# JCHAIN Immunoglobulin J chain, Oryctolagus cuniculus [P23108]

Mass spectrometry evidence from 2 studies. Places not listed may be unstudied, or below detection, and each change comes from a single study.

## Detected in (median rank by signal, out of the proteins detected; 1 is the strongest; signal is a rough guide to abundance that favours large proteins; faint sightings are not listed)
- seminal plasma | #140 of 460 (1 study)

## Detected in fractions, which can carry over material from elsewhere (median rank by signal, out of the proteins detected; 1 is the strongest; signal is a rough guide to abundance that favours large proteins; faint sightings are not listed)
- blood serum, depleted of abundant proteins (Oryctolagus cuniculus with Schistosoma japonicum) | #69 of 280 (1 study)
- blood serum, depleted of abundant proteins | #80 of 310 (1 study)

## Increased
- 6 weeks after Schistosoma japonicum infection vs before infection — serum of New Zealand rabbits depleted of albumin and IgG — 4× (n=3, technical repeats)